## Monocarboxylate transporter 12 (Slc16a12), Mus musculus

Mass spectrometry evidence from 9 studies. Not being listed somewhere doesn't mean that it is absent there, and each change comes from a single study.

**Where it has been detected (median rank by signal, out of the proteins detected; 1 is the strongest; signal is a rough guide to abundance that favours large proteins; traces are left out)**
• kidney tubules; no. 2200 of 6100 (2 studies, 1900 to 2500)
• kidney; no. 5300 of 9000 (2 studies, 4900 to 5700)
• hepatoma cells; no. 5700 of 8600 (1 study)
• liver; no. 5900 of 9200 (2 studies, 4900 to 7000)

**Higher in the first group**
• mouse embryonic fibroblasts and early iPSC colonies during reprogramming with Yamanaka factors; CYLD-deficient vs wild-type, day 4 of reprogramming: quantified only in KO day 4 (n=3)

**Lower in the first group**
• kidney of adult male C57BL/6 mice; sepsis-associated acute kidney injury vs sepsis without kidney injury, both 24 h after LPS: 2.1x (n=6)
• liver of male C57BL/6 mice; NPLC0393 vs no NPLC0393, both with CCl4: 1.3x (n=3)